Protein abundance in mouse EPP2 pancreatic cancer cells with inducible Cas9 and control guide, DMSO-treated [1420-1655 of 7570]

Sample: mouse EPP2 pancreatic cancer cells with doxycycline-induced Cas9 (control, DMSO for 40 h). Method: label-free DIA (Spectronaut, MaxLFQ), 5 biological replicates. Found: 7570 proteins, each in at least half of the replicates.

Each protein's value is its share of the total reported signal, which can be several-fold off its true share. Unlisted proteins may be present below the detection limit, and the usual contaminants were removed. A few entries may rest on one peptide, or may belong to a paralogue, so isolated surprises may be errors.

1420. Tmx1 (Thioredoxin-related transmembrane protein 1) [80 ppm]
1421. Enoph1 (Enolase-phosphatase E1) [80 ppm]
1422. Cops2 (COP9 signalosome complex subunit 2) [80 ppm]
1423. Otud4 (OTU domain-containing protein 4) [80 ppm]
1424. Psma8 (Proteasome subunit alpha type-8) [80 ppm]
1425. Papss1 (Bifunctional 3'-phosphoadenosine 5'-phosphosulfate synthase 1) [80 ppm]
1426. Lsg1 (Large subunit GTPase 1 homolog) [80 ppm]
1427. Tmx3 (Protein disulfide-isomerase TMX3) [80 ppm]
1428. Basp1 (Brain acid soluble protein 1) [80 ppm]
1429. Tbcc (Tubulin-specific chaperone C) [80 ppm]
1430. Ehd2 (EH domain-containing protein 2) [80 ppm]
1431. Rbfox2 (RNA binding protein fox-1 homolog 2) [80 ppm]
1432. Txlna (Alpha-taxilin) [80 ppm]
1433. Vps26b (Vacuolar protein sorting-associated protein 26B) [80 ppm]
1434. Ndufv1 (NADH dehydrogenase [ubiquinone] flavoprotein 1, mitochondrial) [80 ppm]
1435. Ppp4c (Serine/threonine-protein phosphatase 4 catalytic subunit) [79 ppm]
1436. Pak1ip1 (p21-activated protein kinase-interacting protein 1) [79 ppm]
1437. Vps53 (Vacuolar protein sorting-associated protein 53 homolog) [79 ppm]
1438. Oga (Protein O-GlcNAcase) [79 ppm]
1439. Cdk4 (Cyclin-dependent kinase 4) [79 ppm]
1440. Xrcc6 (X-ray repair cross-complementing protein 6) [79 ppm]
1441. Dpm1 (Dolichol-phosphate mannosyltransferase subunit 1) [79 ppm]
1442. Nvl (Nuclear valosin-containing protein-like) [79 ppm]
1443. Srrm1 (Serine/arginine repetitive matrix protein 1) [79 ppm]
1444. Paip1 (Polyadenylate-binding protein-interacting protein 1) [79 ppm]
1445. Son (Protein SON) [79 ppm]
1446. Mta1 (Metastasis-associated protein MTA1) [79 ppm]
1447. Nup43 (Nucleoporin Nup43) [79 ppm]
1448. Anxa6 (Annexin A6) [78 ppm]
1449. Las1l (Ribosomal biogenesis protein LAS1L) [78 ppm]
1450. Skp1 (S-phase kinase-associated protein 1) [78 ppm]
1451. Wasf2 (Actin-binding protein WASF2) [78 ppm]
1452. Pfkp (ATP-dependent 6-phosphofructokinase, platelet type) [78 ppm]
1453. Naa35 (N-alpha-acetyltransferase 35, NatC auxiliary subunit) [78 ppm]
1454. Tecr (Very-long-chain enoyl-CoA reductase) [78 ppm]
1455. Mrpl9 (Large ribosomal subunit protein bL9m) [78 ppm]
1456. Gapvd1 (GTPase-activating protein and VPS9 domain-containing protein 1) [78 ppm]
1457. Lsm2 (U6 snRNA-associated Sm-like protein LSm2) [78 ppm]
1458. Ptgr3 (Prostaglandin reductase-3) [78 ppm]
1459. Acot9 (Acyl-coenzyme A thioesterase 9, mitochondrial) [78 ppm]
1460. Rbm10 (RNA-binding protein 10) [78 ppm]
1461. Hdac2 (Histone deacetylase 2) [78 ppm]
1462. Tma7 (Translation machinery-associated protein 7) [78 ppm]
1463. Hspbp1 (Hsp70-binding protein 1) [78 ppm]
1464. Bin1 (Myc box-dependent-interacting protein 1) [78 ppm]
1465. Nckap1 (Nck-associated protein 1) [78 ppm]
1466. Hadha (Trifunctional enzyme subunit alpha, mitochondrial) [78 ppm]
1467. Ero1a (ERO1-like protein alpha) [77 ppm]
1468. Spr (Sepiapterin reductase) [77 ppm]
1469. Ivns1abp (Influenza virus NS1A-binding protein homolog) [77 ppm]
1470. Exosc6 (Exosome complex component MTR3) [77 ppm]
1471. Cpsf7 (Cleavage and polyadenylation specificity factor subunit 7) [77 ppm]
1472. Lrp1 (Prolow-density lipoprotein receptor-related protein 1) [77 ppm]
1473. Nudt4 (Diphosphoinositol polyphosphate phosphohydrolase 2) [77 ppm]
1474. Pals2 (Protein PALS2) [77 ppm]
1475. Ube2r2 (Ubiquitin-conjugating enzyme E2 R2) [77 ppm]
1476. Ehd4 (EH domain-containing protein 4) [77 ppm]
1477. Ppp2r5d (Serine/threonine-protein phosphatase 2A 56 kDa regulatory subunit) [77 ppm]
1478. Pspc1 (Paraspeckle component 1) [77 ppm]
1479. Cul4b (Cullin-4B) [77 ppm]
1480. Hnrnpdl (Heterogeneous nuclear ribonucleoprotein D-like) [77 ppm]
1481. Sacm1l (Phosphatidylinositol-3-phosphatase SAC1) [77 ppm]
1482. Nup133 (Nuclear pore complex protein Nup133) [77 ppm]
1483. Acadl (Long-chain specific acyl-CoA dehydrogenase, mitochondrial) [77 ppm]
1484. Atxn2 (Ataxin-2) [76 ppm]
1485. Otud6b (Deubiquitinase OTUD6B) [76 ppm]
1486. Sh3pxd2b (SH3 and PX domain-containing protein 2B) [76 ppm]
1487. Nucks1 (Nuclear ubiquitous casein and cyclin-dependent kinase substrate 1) [76 ppm]
1488. Psmd9 (26S proteasome non-ATPase regulatory subunit 9) [76 ppm]
1489. Timm44 (Mitochondrial import inner membrane translocase subunit TIM44) [76 ppm]
1490. Usp15 (Ubiquitin carboxyl-terminal hydrolase 15) [76 ppm]
1491. Thada (tRNA (32-2'-O)-methyltransferase regulator THADA) [76 ppm]
1492. Cryzl1 (Quinone oxidoreductase-like protein 1) [76 ppm]
1493. Ap3b1 (AP-3 complex subunit beta-1) [76 ppm]
1494. Gtf2f2 (General transcription factor IIF subunit 2) [75 ppm]
1495. Prkd3 (Serine/threonine-protein kinase D3) [75 ppm]
1496. Gclm (Glutamate--cysteine ligase regulatory subunit) [75 ppm]
1497. Rab6a (Ras-related protein Rab-6A) [75 ppm]
1498. Prim2 (DNA primase large subunit) [75 ppm]
1499. Pdlim5 (PDZ and LIM domain protein 5) [75 ppm]
1500. Far1 (Fatty acyl-CoA reductase 1) [75 ppm]
1501. Ktn1 (Kinectin) [75 ppm]
1502. Dhrs7b (Dehydrogenase/reductase SDR family member 7B) [75 ppm]
1503. Prrc2a (Protein PRRC2A) [75 ppm]
1504. Nmd3 (60S ribosomal export protein NMD3) [75 ppm]
1505. Nmral1 (NmrA-like family domain-containing protein 1) [75 ppm]
1506. Klhdc4 (Kelch domain-containing protein 4) [75 ppm]
1507. Plpbp (Pyridoxal phosphate homeostasis protein) [74 ppm]
1508. Mre11 (Double-strand break repair protein MRE11) [74 ppm]
1509. Stag2 (Cohesin subunit SA-2) [74 ppm]
1510. Bcat2 (Branched-chain-amino-acid aminotransferase, mitochondrial) [74 ppm]
1511. Akirin2 (Akirin-2) [74 ppm]
1512. Xpo4 (Exportin-4) [74 ppm]
1513. Lsm3 (U6 snRNA-associated Sm-like protein LSm3) [74 ppm]
1514. Prmt3 (Protein arginine N-methyltransferase 3) [74 ppm]
1515. Grhpr (Glyoxylate reductase/hydroxypyruvate reductase) [74 ppm]
1516. Ap2a2 (AP-2 complex subunit alpha-2) [74 ppm]
1517. Grb2 (Growth factor receptor-bound protein 2) [74 ppm]
1518. Nup54 (Nuclear pore complex protein Nup54) [73 ppm]
1519. Rrp1 (Ribosomal RNA processing protein 1 homolog A) [73 ppm]
1520. Plaa (Phospholipase A-2-activating protein) [73 ppm]
1521. Stk39 (STE20/SPS1-related proline-alanine-rich protein kinase) [73 ppm]
1522. Psmb11 (Proteasome subunit beta type-11) [73 ppm]
1523. Acad9 (Complex I assembly factor ACAD9, mitochondrial) [73 ppm]
1524. Seh1l (Nucleoporin SEH1) [73 ppm]
1525. Rpf2 (Ribosome production factor 2 homolog) [73 ppm]
1526. Tubg1 (Tubulin gamma-1 chain) [73 ppm]
1527. Pla2g4a (Cytosolic phospholipase A2) [73 ppm]
1528. Usp4 (Ubiquitin carboxyl-terminal hydrolase 4) [73 ppm]
1529. Drap1 (Dr1-associated corepressor) [73 ppm]
1530. Gss (Glutathione synthetase) [73 ppm]
1531. Fads2 (Acyl-CoA 6-desaturase) [73 ppm]
1532. Nop16 (Nucleolar protein 16) [73 ppm]
1533. Echs1 (Enoyl-CoA hydratase, mitochondrial) [72 ppm]
1534. Mob4 (MOB-like protein phocein) [72 ppm]
1535. Copg2 (Coatomer subunit gamma-2) [72 ppm]
1536. Dnajb1 (DnaJ homolog subfamily B member 1) [72 ppm]
1537. Igf2bp1 (Insulin-like growth factor 2 mRNA-binding protein 1) [72 ppm]
1538. Ctsb (Cathepsin B) [72 ppm]
1539. Eps8l2 (Epidermal growth factor receptor kinase substrate 8-like protein 2) [72 ppm]
1540. Dhx33 (ATP-dependent RNA helicase DHX33) [72 ppm]
1541. Naa11 (N-alpha-acetyltransferase 11) [72 ppm]
1542. Exosc4 (Exosome complex component RRP41) [72 ppm]
1543. Lypla1 (Acyl-protein thioesterase 1) [72 ppm]
1544. Cdc73 (Parafibromin) [72 ppm]
1545. Dnajc9 (DnaJ homolog subfamily C member 9) [72 ppm]
1546. Zc3h18 (Zinc finger CCCH domain-containing protein 18) [72 ppm]
1547. Stt3b (Dolichyl-diphosphooligosaccharide--protein glycosyltransferase subunit STT3B) [72 ppm]
1548. Anapc4 (Anaphase-promoting complex subunit 4) [72 ppm]
1549. Rad50 (DNA repair protein RAD50) [72 ppm]
1550. Wdr48 (WD repeat-containing protein 48) [72 ppm]
1551. Arhgef40 (Rho guanine nucleotide exchange factor 40) [72 ppm]
1552. Nup160 (Nuclear pore complex protein Nup160) [72 ppm]
1553. Urod (Uroporphyrinogen decarboxylase) [72 ppm]
1554. Vcam1 (Vascular cell adhesion protein 1) [72 ppm]
1555. Rnf2 (E3 ubiquitin-protein ligase RING2) [72 ppm]
1556. Baz1b (Tyrosine-protein kinase BAZ1B) [71 ppm]
1557. Lxn (Latexin) [71 ppm]
1558. Nr2f1 (COUP transcription factor 1) [71 ppm]
1559. Zwilch (Protein zwilch homolog) [71 ppm]
1560. Glyr1 (Cytokine-like nuclear factor N-PAC) [71 ppm]
1561. RtcA (RNA 3'-terminal phosphate cyclase) [71 ppm]
1562. Adpgk (ADP-dependent glucokinase) [71 ppm]
1563. Man2a1 (Alpha-mannosidase 2) [71 ppm]
1564. Pfn3 (Profilin-3) [71 ppm]
1565. Psmf1 (Proteasome inhibitor PI31 subunit) [71 ppm]
1566. Nxf1 (Nuclear RNA export factor 1) [71 ppm]
1567. Lsm8 (U6 snRNA-associated Sm-like protein LSm8) [71 ppm]
1568. Tyms (Thymidylate synthase) [71 ppm]
1569. Naa10 (N-alpha-acetyltransferase 10) [71 ppm]
1570. Tamm41 (Phosphatidate cytidylyltransferase, mitochondrial) [70 ppm]
1571. Prrx1 (Paired mesoderm homeobox protein 1) [70 ppm]
1572. Brix1 (Ribosome biogenesis protein BRX1 homolog) [70 ppm]
1573. Gtf2f1 (General transcription factor IIF subunit 1) [70 ppm]
1574. Dcakd (Dephospho-CoA kinase domain-containing protein) [70 ppm]
1575. Tbca (Tubulin-specific chaperone A) [70 ppm]
1576. Gphn (Gephyrin) [70 ppm]
1577. Erh (Enhancer of rudimentary homolog) [70 ppm]
1578. Ube2s (Ubiquitin-conjugating enzyme E2 S) [70 ppm]
1579. Tsen34 (tRNA-splicing endonuclease subunit Sen34) [70 ppm]
1580. Fermt2 (Fermitin family homolog 2) [70 ppm]
1581. Mrpl21 (Large ribosomal subunit protein bL21m) [70 ppm]
1582. Adnp (Activity-dependent neuroprotector homeobox protein) [70 ppm]
1583. Nab2 (NGFI-A-binding protein 2) [69 ppm]
1584. Kpna6 (Importin subunit alpha-7) [69 ppm]
1585. Grpel1 (GrpE protein homolog 1, mitochondrial) [69 ppm]
1586. Fn1 (Fibronectin) [69 ppm]
1587. Ppil1 (Peptidyl-prolyl cis-trans isomerase-like 1) [69 ppm]
1588. Srpra (Signal recognition particle receptor subunit alpha) [69 ppm]
1589. Sf3b4 (Splicing factor 3B subunit 4) [69 ppm]
1590. Dync1li2 (Cytoplasmic dynein 1 light intermediate chain 2) [69 ppm]
1591. Kdm2a (Lysine-specific demethylase 2A) [69 ppm]
1592. Ppic (Peptidyl-prolyl cis-trans isomerase C) [69 ppm]
1593. Jmjd6 (Bifunctional arginine demethylase and lysyl-hydroxylase JMJD6) [69 ppm]
1594. Nsdhl (Sterol-4-alpha-carboxylate 3-dehydrogenase, decarboxylating) [69 ppm]
1595. Srp9 (Signal recognition particle 9 kDa protein) [69 ppm]
1596. Capn1 (Calpain-1 catalytic subunit) [69 ppm]
1597. Afg2a (ATPase family gene 2 protein homolog A) [69 ppm]
1598. Luc7l3 (Luc7-like protein 3) [69 ppm]
1599. Exosc3 (Exosome complex component RRP40) [69 ppm]
1600. Praf2 (PRA1 family protein 2) [69 ppm]
1601. Cstf3 (Cleavage stimulation factor subunit 3) [68 ppm]
1602. Usp39 (Ubiquitin carboxyl-terminal hydrolase 39) [68 ppm]
1603. Nelfb (Negative elongation factor B) [68 ppm]
1604. AW551984 (Expressed sequence AW551984) [68 ppm]
1605. Rexo4 (RNA exonuclease 4) [68 ppm]
1606. Sec63 (Translocation protein SEC63 homolog) [68 ppm]
1607. Acadvl (Very long-chain specific acyl-CoA dehydrogenase, mitochondrial) [68 ppm]
1608. Dkc1 (H/ACA ribonucleoprotein complex subunit DKC1) [68 ppm]
1609. Ado (2-aminoethanethiol dioxygenase) [68 ppm]
1610. Rpa3 (Replication protein A 14 kDa subunit) [68 ppm]
1611. Rabggta (Geranylgeranyl transferase type-2 subunit alpha) [68 ppm]
1612. Nat10 (RNA cytidine acetyltransferase) [68 ppm]
1613. Pgls (6-phosphogluconolactonase) [67 ppm]
1614. Pds5b (Sister chromatid cohesion protein PDS5 homolog B) [67 ppm]
1615. Cpsf2 (Cleavage and polyadenylation specificity factor subunit 2) [67 ppm]
1616. Sri (Sorcin) [67 ppm]
1617. Ythdf1 (YTH domain-containing family protein 1) [67 ppm]
1618. Wdr43 (WD repeat-containing protein 43) [67 ppm]
1619. Fam98b (Protein FAM98B) [67 ppm]
1620. Mrps22 (Small ribosomal subunit protein mS22) [67 ppm]
1621. Sh3kbp1 (SH3 domain-containing kinase-binding protein 1) [67 ppm]
1622. Gsk3b (Glycogen synthase kinase-3 beta) [67 ppm]
1623. Tomm34 (Mitochondrial import receptor subunit TOM34) [67 ppm]
1624. Hm13 (Signal peptide peptidase) [67 ppm]
1625. Msra (Mitochondrial peptide methionine sulfoxide reductase) [67 ppm]
1626. Aldh7a1 (Alpha-aminoadipic semialdehyde dehydrogenase) [67 ppm]
1627. Tnks1bp1 (182 kDa tankyrase-1-binding protein) [67 ppm]
1628. Adprh (ADP-ribosylhydrolase ARH1) [66 ppm]
1629. Aurkb (Aurora kinase B) [66 ppm]
1630. Eny2 (Transcription and mRNA export factor ENY2) [66 ppm]
1631. Ptms (Parathymosin) [66 ppm]
1632. Ccnb1 (G2/mitotic-specific cyclin-B1) [66 ppm]
1633. Cnot3 (CCR4-NOT transcription complex subunit 3) [66 ppm]
1634. Lig3 (DNA ligase 3) [66 ppm]
1635. Cdc16 (Cell division cycle protein 16 homolog) [66 ppm]
1636. Efhd2 (EF-hand domain-containing protein D2) [66 ppm]
1637. Cat (Catalase) [66 ppm]
1638. Ptpn23 (Tyrosine-protein phosphatase non-receptor type 23) [66 ppm]
1639. Agfg1 (Arf-GAP domain and FG repeat-containing protein 1) [66 ppm]
1640. Mrps16 (Small ribosomal subunit protein bS16m) [66 ppm]
1641. Carnmt1 (Carnosine N-methyltransferase) [66 ppm]
1642. Usp47 (Ubiquitin carboxyl-terminal hydrolase 47) [66 ppm]
1643. Rhob (Rho-related GTP-binding protein RhoB) [66 ppm]
1644. Comt (Catechol O-methyltransferase) [66 ppm]
1645. Nutf2 (Nuclear transport factor 2) [65 ppm]
1646. Efl1 (Elongation factor-like GTPase 1) [65 ppm]
1647. Kti12 (Protein KTI12 homolog) [65 ppm]
1648. Cbx5 (Chromobox protein homolog 5) [65 ppm]
1649. Ube3a (Ubiquitin-protein ligase E3A) [65 ppm]
1650. Gna11 (Guanine nucleotide-binding protein subunit alpha-11) [65 ppm]
1651. Creb1 (Cyclic AMP-responsive element-binding protein 1) [65 ppm]
1652. Larp7 (La-related protein 7) [65 ppm]
1653. Mix23 (Protein MIX23) [65 ppm]
1654. Acads (Short-chain specific acyl-CoA dehydrogenase, mitochondrial) [65 ppm]
1655. Nploc4 (Nuclear protein localization protein 4 homolog) [65 ppm]